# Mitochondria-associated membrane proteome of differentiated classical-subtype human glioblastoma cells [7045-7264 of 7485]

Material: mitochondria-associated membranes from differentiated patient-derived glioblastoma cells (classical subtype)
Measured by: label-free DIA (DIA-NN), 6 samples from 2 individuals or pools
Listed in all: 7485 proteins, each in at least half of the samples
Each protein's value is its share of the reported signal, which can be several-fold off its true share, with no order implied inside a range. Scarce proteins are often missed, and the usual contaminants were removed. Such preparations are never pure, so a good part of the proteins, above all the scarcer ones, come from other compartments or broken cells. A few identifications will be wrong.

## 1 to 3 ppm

| gene name | protein id | name |
| --- | --- | --- |
| ABL2 | P42684 | Tyrosine-protein kinase ABL2 |
| ACVR2A | P27037 | Activin receptor type-2A |
| ADIPOR1 | Q96A54 | Adiponectin receptor protein 1 |
| AFF1 | P51825 | AF4/FMR2 family member 1 |
| AGO3 | Q9H9G7 | Protein argonaute-3 |
| AK5 | Q9Y6K8 | Adenylate kinase isoenzyme 5 |
| AK6 | Q9Y3D8 | Adenylate kinase isoenzyme 6 |
| AMZ2 | Q86W34 | Archaemetzincin-2 |
| ANKRD13C | Q8N6S4 | Ankyrin repeat domain-containing protein 13C |
| AP3M2 | P53677 | AP-3 complex subunit mu-2 |
| ARG2 | P78540 | Arginase-2, mitochondrial |
| ARID4B | Q4LE39 | AT-rich interactive domain-containing protein 4B |
| ARL5B | Q96KC2 | ADP-ribosylation factor-like protein 5B |
| ASL | P04424 | Argininosuccinate lyase |
| ASMTL | O95671 | Probable bifunctional dTTP/UTP pyrophosphatase/methyltransferase protein |
| ATG2B | Q96BY7 | Autophagy-related protein 2 homolog B |
| ATG7 | O95352 | Ubiquitin-like modifier-activating enzyme ATG7 |
| ATP23 | Q9Y6H3 | Mitochondrial inner membrane protease ATP23 homolog |
| BCL10 | O95999 | B-cell lymphoma/leukemia 10 |
| BLTP3A | Q6BDS2 | Bridge-like lipid transfer protein family member 3A |
| BPGM | P07738 | Bisphosphoglycerate mutase |
| BRCA2 | P51587 | Breast cancer type 2 susceptibility protein |
| BRWD3 | Q6RI45 | Bromodomain and WD repeat-containing protein 3 |
| C1orf159 | Q96HA4 | Uncharacterized protein C1orf159 |
| CBLL1 | Q75N03 | E3 ubiquitin-protein ligase Hakai |
| CBX6 | O95503 | Chromobox protein homolog 6 |
| CCDC77 | Q9BR77 | Coiled-coil domain-containing protein 77 |
| CCDC85B | Q15834 | Coiled-coil domain-containing protein 85B |
| CENPM | Q9NSP4 | Centromere protein M |
| CGRRF1 | Q99675 | Cell growth regulator with RING finger domain protein 1 |
| CIR1 | Q86X95 | Corepressor interacting with RBPJ 1 |
| CLIP3 | Q96DZ5 | CAP-Gly domain-containing linker protein 3 |
| COL21A1 | Q96P44 | Collagen alpha-1(XXI) chain |
| COP1 | Q8NHY2 | E3 ubiquitin-protein ligase COP1 |
| CTIF | O43310 | CBP80/20-dependent translation initiation factor |
| DDX59 | Q5T1V6 | Probable ATP-dependent RNA helicase DDX59 |
| DERA | Q9Y315 | Deoxyribose-phosphate aldolase |
| DIS3L2 | Q8IYB7 | DIS3-like exonuclease 2 |
| DMXL2 | Q8TDJ6 | DmX-like protein 2 |
| DPF1 | Q92782 | Zinc finger protein neuro-d4 |
| DYNC2I2 | Q96EX3 | Cytoplasmic dynein 2 intermediate chain 2 |
| EGR1 | P18146 | Early growth response protein 1 |
| ELL | P55199 | RNA polymerase II elongation factor ELL |
| ELL2 | O00472 | RNA polymerase II elongation factor ELL2 |
| EPG5 | Q9HCE0 | Ectopic P granules protein 5 homolog |
| EPHX4 | Q8IUS5 | Epoxide hydrolase 4 |
| EPM2AIP1 | Q7L775 | EPM2A-interacting protein 1 |
| ERCC1 | P07992 | DNA excision repair protein ERCC-1 |
| ETS1 | P14921 | Protein C-ets-1 |
| FAAH | O00519 | Fatty-acid amide hydrolase 1 |
| FAM90A10/FAM90A8/FAM90A13/… | A6NDY2 | Protein FAM90A10 |
| FBXL17 | Q9UF56 | F-box/LRR-repeat protein 17 |
| FBXO4 | Q9UKT5 | F-box only protein 4 |
| FN3K | Q9H479 | Fructosamine-3-kinase |
| FNBP4 | Q8N3X1 | Formin-binding protein 4 |
| FOXF1 | Q12946 | Forkhead box protein F1 |
| FOXJ2 | Q9P0K8 | Forkhead box protein J2 |
| FRK | P42685 | Tyrosine-protein kinase FRK |
| FZR1 | Q9UM11 | Fizzy-related protein homolog |
| GCC1 | Q96CN9 | GRIP and coiled-coil domain-containing protein 1 |
| GEMIN2 | O14893 | Gem-associated protein 2 |
| GIMAP2 | Q9UG22 | GTPase IMAP family member 2 |
| GK2 | Q14410 | Glycerol kinase 2 |
| GK5 | Q6ZS86 | Glycerol kinase 5 |
| GLI2 | P10070 | Zinc finger protein GLI2 |
| GMPPA | Q96IJ6 | Mannose-1-phosphate guanylyltransferase regulatory subunit alpha |
| GUCY1B1 | Q02153 | Guanylate cyclase soluble subunit beta-1 |
| HEATR6 | Q6AI08 | HEAT repeat-containing protein 6 |
| HGFAC | Q04756 | Hepatocyte growth factor activator serine protease |
| HIRIP3 | Q9BW71 | HIRA-interacting protein 3 |
| HOXA3 | O43365 | Homeobox protein Hox-A3 |
| HSD3B7 | Q9H2F3 | 3 beta-hydroxysteroid dehydrogenase type 7 |
| HYCC2 | Q8IXS8 | Hyccin 2 |
| HYI | Q5T013 | Putative hydroxypyruvate isomerase |
| IFFO2 | Q5TF58 | Intermediate filament family orphan 2 |
| IFT70A | Q86WT1 | Intraflagellar transport protein 70A |
| IL27RA | Q6UWB1 | Interleukin-27 receptor subunit alpha |
| IMPDH1 | P20839 | Inosine-5'-monophosphate dehydrogenase 1 |
| INHBA | P08476 | Inhibin beta A chain |
| INO80E | Q8NBZ0 | INO80 complex subunit E |
| IP6K1 | Q92551 | Inositol hexakisphosphate kinase 1 |
| IRS1 | P35568 | Insulin receptor substrate 1 |
| JOSD1 | Q15040 | Josephin-1 |
| KATNAL1 | Q9BW62 | Katanin p60 ATPase-containing subunit A-like 1 |
| KCNAB2 | Q13303 | Voltage-gated potassium channel subunit beta-2 |
| KCTD9 | Q7L273 | BTB/POZ domain-containing protein KCTD9 |
| KEL | P23276 | Kell blood group glycoprotein |
| KLF5 | Q13887 | Krueppel-like factor 5 |
| KLHL26 | Q53HC5 | Kelch-like protein 26 |
| LATS1 | O95835 | Serine/threonine-protein kinase LATS1 |
| LMLN | Q96KR4 | Leishmanolysin-like peptidase |
| LTBP4 | Q8N2S1 | Latent-transforming growth factor beta-binding protein 4 |
| MAD2L1BP | Q15013 | MAD2L1-binding protein |
| MAP3K3 | Q99759 | Mitogen-activated protein kinase kinase kinase 3 |
| MED18 | Q9BUE0 | Mediator of RNA polymerase II transcription subunit 18 |
| MEF2C | Q06413 | Myocyte-specific enhancer factor 2C |
| METTL2B | Q6P1Q9 | tRNA N(3)-cytidine methyltransferase METTL2B |
| MEX3D | Q86XN8 | RNA-binding protein MEX3D |
| MGP | P08493 | Matrix Gla protein |
| MKLN1 | Q9UL63 | Muskelin |
| MSL2 | Q9HCI7 | E3 ubiquitin-protein ligase MSL2 |
| MVB12B | Q9H7P6 | Multivesicular body subunit 12B |
| MYBL2 | P10244 | Myb-related protein B |
| NAV3 | Q8IVL0 | Neuron navigator 3 |
| NBEAL1 | Q6ZS30 | Neurobeachin-like protein 1 |
| NEIL2 | Q969S2 | Endonuclease 8-like 2 |
| NKIRAS2 | Q9NYR9 | NF-kappa-B inhibitor-interacting Ras-like protein 2 |
| NUB1 | Q9Y5A7 | NEDD8 ultimate buster 1 |
| NUDCD2 | Q8WVJ2 | NudC domain-containing protein 2 |
| NUDCD3 | Q8IVD9 | NudC domain-containing protein 3 |
| OSBP2 | Q969R2 | Oxysterol-binding protein 2 |
| PAX3 | P23760 | Paired box protein Pax-3 |
| PCDHB16 | Q9NRJ7 | Protocadherin beta-16 |
| PEA15 | Q15121 | Astrocytic phosphoprotein PEA-15 |
| PHRF1 | Q9P1Y6 | PHD and RING finger domain-containing protein 1 |
| PHTF1 | Q9UMS5 | Protein PHTF1 |
| PIR | O00625 | Pirin |
| PMS1 | P54277 | PMS1 protein homolog 1 |
| POLR3D | P05423 | DNA-directed RNA polymerase III subunit RPC4 |
| PPM1A | P35813 | Protein phosphatase 1A |
| PPM1B | O75688 | Protein phosphatase 1B |
| PPP1R14B | Q96C90 | Protein phosphatase 1 regulatory subunit 14B |
| PPP1R3F | Q6ZSY5 | Protein phosphatase 1 regulatory subunit 3F |
| PRICKLE3 | O43900 | Prickle planar cell polarity protein 3 |
| PRKD3 | O94806 | Serine/threonine-protein kinase D3 |
| RAB39B | Q96DA2 | Ras-related protein Rab-39B |
| RABEP2 | Q9H5N1 | Rab GTPase-binding effector protein 2 |
| RAD51AP1 | Q96B01 | RAD51-associated protein 1 |
| RANBP10 | Q6VN20 | Ran-binding protein 10 |
| RAPGEF1 | Q13905 | Rap guanine nucleotide exchange factor 1 |
| REST | Q13127 | RE1-silencing transcription factor |
| RGS12 | O14924 | Regulator of G-protein signaling 12 |
| RLBP1 | P12271 | Retinaldehyde-binding protein 1 |
| RNF169 | Q8NCN4 | E3 ubiquitin-protein ligase RNF169 |
| RNF41 | Q9H4P4 | E3 ubiquitin-protein ligase NRDP1 |
| RNF6 | Q9Y252 | E3 ubiquitin-protein ligase RNF6 |
| RPP40 | O75818 | Ribonuclease P protein subunit p40 |
| RPS6KB2 | Q9UBS0 | Ribosomal protein S6 kinase beta-2 |
| SELENOH | Q8IZQ5 | Selenoprotein H |
| SENP6 | Q9GZR1 | Sentrin-specific protease 6 |
| SERPINB7 | O75635 | Serpin B7 |
| SESN3 | P58005 | Sestrin-3 |
| SIMC1 | Q8NDZ2 | SUMO-interacting motif-containing protein 1 |
| SLC22A17 | Q8WUG5 | Solute carrier family 22 member 17 |
| SLC25A38 | Q96DW6 | Mitochondrial glycine transporter |
| SLC25A39 | Q9BZJ4 | Mitochondrial glutathione transporter SLC25A39 |
| SLC2A10 | O95528 | Solute carrier family 2, facilitated glucose transporter member 10 |
| SLX9 | Q9NSI2 | Ribosome biogenesis protein SLX9 homolog |
| SREK1IP1 | Q8N9Q2 | Protein SREK1IP1 |
| SSBP4 | Q9BWG4 | Single-stranded DNA-binding protein 4 |
| ST6GALNAC2 | Q9UJ37 | Alpha-N-acetylgalactosaminide alpha-2,6-sialyltransferase 2 |
| SYNC | Q9H7C4 | Syncoilin |
| TAF1B | Q53T94 | TATA box-binding protein-associated factor RNA polymerase I subunit B |
| TCP11L1 | Q9NUJ3 | T-complex protein 11-like protein 1 |
| TFDP1 | Q14186 | Transcription factor Dp-1 |
| TGFBR3 | Q03167 | Transforming growth factor beta receptor type 3 |
| TIGD2 | Q4W5G0 | Tigger transposable element-derived protein 2 |
| TK1 | P04183 | Thymidine kinase, cytosolic |
| TMEM167B | Q9NRX6 | Protein kish-B |
| TMEM169 | Q96HH4 | Transmembrane protein 169 |
| TMTC1 | Q8IUR5 | Protein O-mannosyl-transferase TMTC1 |
| TRAF2 | Q12933 | TNF receptor-associated factor 2 |
| TRIM65 | Q6PJ69 | E3 ubiquitin-protein ligase TRIM65 |
| TRMT6 | Q9UJA5 | tRNA (adenine(58)-N(1))-methyltransferase non-catalytic subunit TRM6 |
| TSC1 | Q92574 | Hamartin |
| TSR3 | Q9UJK0 | 18S rRNA aminocarboxypropyltransferase |
| TUBGCP5 | Q96RT8 | Gamma-tubulin complex component 5 |
| ULK3 | Q6PHR2 | Serine/threonine-protein kinase ULK3 |
| UQCC4 | Q4G0I0 | Ubiquinol-cytochrome c reductase complex assembly factor 4 |
| USP1 | O94782 | Ubiquitin carboxyl-terminal hydrolase 1 |
| USP13 | Q92995 | Ubiquitin carboxyl-terminal hydrolase 13 |
| USP16 | Q9Y5T5 | Ubiquitin carboxyl-terminal hydrolase 16 |
| VEGFC | P49767 | Vascular endothelial growth factor C |
| WASHC3 | Q9Y3C0 | WASH complex subunit 3 |
| WBP1L | Q9NX94 | WW domain binding protein 1-like |
| WDR41 | Q9HAD4 | WD repeat-containing protein 41 |
| WDR47 | O94967 | WD repeat-containing protein 47 |
| WDR59 | Q6PJI9 | GATOR2 complex protein WDR59 |
| WRN | Q14191 | Bifunctional 3'-5' exonuclease/ATP-dependent helicase WRN |
| YTHDF1 | Q9BYJ9 | YTH domain-containing family protein 1 |
| ZCCHC4 | Q9H5U6 | rRNA N(6)-adenosine-methyltransferase ZCCHC4 |
| ZDHHC9 | Q9Y397 | Palmitoyltransferase ZDHHC9 |
| ZFHX4 | Q86UP3 | Zinc finger homeobox protein 4 |
| ZFP62 | Q8NB50 | Zinc finger protein 62 homolog |
| ZNF12 | P17014 | Zinc finger protein 12 |
| ZNF189 | O75820 | Zinc finger protein 189 |
| ZNG1F/ZNG1C/ZNG1E/… | Q4V339 | Zinc-regulated GTPase metalloprotein activator 1F |
| ZNHIT2 | Q9UHR6 | Zinc finger HIT domain-containing protein 2 |
| ZSWIM9 | Q86XI8 | Uncharacterized protein ZSWIM9 |

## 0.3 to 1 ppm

| symbol | accession | protein name |
| --- | --- | --- |
| CASP1 | P29466 | Caspase-1 |
| CDKN2AIPNL | Q96HQ2 | CDKN2AIP N-terminal-like protein |
| CRISPLD2 | Q9H0B8 | Cysteine-rich secretory protein LCCL domain-containing 2 |
| CYP4F11 | Q9HBI6 | Cytochrome P450 4F11 |
| ESCO2 | Q56NI9 | N-acetyltransferase ESCO2 |
| FZD3 | Q9NPG1 | Frizzled-3 |
| GMPPB | Q9Y5P6 | Mannose-1-phosphate guanylyltransferase catalytic subunit beta |
| GNA14 | O95837 | Guanine nucleotide-binding protein subunit alpha-14 |
| HAUS2 | Q9NVX0 | HAUS augmin-like complex subunit 2 |
| HOMEZ | Q8IX15 | Homeobox and leucine zipper protein Homez |
| KDELR2 | P33947 | ER lumen protein-retaining receptor 2 |
| KYAT1 | Q16773 | Kynurenine--oxoglutarate transaminase 1 |
| LIPT1 | Q9Y234 | Lipoyl amidotransferase LIPT1, mitochondrial |
| NXF3 | Q9H4D5 | Nuclear RNA export factor 3 |
| PAQR4 | Q8N4S7 | Progestin and adipoQ receptor family member 4 |
| PROX1 | Q92786 | Prospero homeobox protein 1 |
| RAD54B | Q9Y620 | DNA repair and recombination protein RAD54B |
| RAD54L2 | Q9Y4B4 | Helicase ARIP4 |
| RPS6KB1 | P23443 | Ribosomal protein S6 kinase beta-1 |
| RUSC1 | Q9BVN2 | AP-4 complex accessory subunit RUSC1 |
| RWDD4 | Q6NW29 | RWD domain-containing protein 4 |
| SHCBP1 | Q8NEM2 | SHC SH2 domain-binding protein 1 |
| TBC1D2 | Q9BYX2 | TBC1 domain family member 2A |
| TEAD3 | Q99594 | Transcriptional enhancer factor TEF-5 |
| TPGS1 | Q6ZTW0 | Tubulin polyglutamylase complex subunit 1 |
| TSPAN18 | Q96SJ8 | Tetraspanin-18 |
| UBA7 | P41226 | Ubiquitin-like modifier-activating enzyme 7 |
| VIPAS39 | Q9H9C1 | Spermatogenesis-defective protein 39 homolog |
| WASF3 | Q9UPY6 | Actin-binding protein WASF3 |
| WNK3 | Q9BYP7 | Serine/threonine-protein kinase WNK3 |
| ZNF330 | Q9Y3S2 | Zinc finger protein 330 |